**nuoD, NADH-quinone oxidoreductase subunit D, Helicobacter pylori [Q9ZJW4]**

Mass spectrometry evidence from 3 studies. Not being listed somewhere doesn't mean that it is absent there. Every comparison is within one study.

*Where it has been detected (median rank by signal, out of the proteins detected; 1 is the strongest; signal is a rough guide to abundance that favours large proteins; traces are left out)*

• cultured cells — rank 300 of 1100 (3 studies, 300 to 390)

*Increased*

• shaving supernatant of live Helicobacter pylori strain J99 cells | trypsin shaving vs no trypsin, 10 min, unfixed cells | 2.6-fold (n=4)
• shaving supernatant of live Helicobacter pylori strain J99 cells | trypsin shaving vs no trypsin, 20 min, unfixed cells | 3-fold (n=4)
• shaving supernatant of live Helicobacter pylori strain J99 cells | trypsin shaving vs no trypsin, 30 min, unfixed cells | 3.5-fold (n=4)